## lpxA – Acyl-[acyl-carrier-protein]--UDP-N-acetylglucosamine O-acyltransferase in Yersinia pestis [Q8ZH56]

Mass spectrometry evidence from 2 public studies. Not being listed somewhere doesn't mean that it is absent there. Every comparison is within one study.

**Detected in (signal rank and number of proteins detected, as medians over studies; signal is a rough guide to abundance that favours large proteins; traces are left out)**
  cultured cells | rank 460 of 1600 (1 study)
  flea proventriculus (Yersinia pestis with Xenopsylla cheopis) | rank 620 of 1300 (1 study)

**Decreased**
  Yersinia pestis KIM10+ grown in LB broth at 21 °C to mid-exponential phase; hdfR deletion vs wild type, grown at 21 °C: 1.6x (n=5)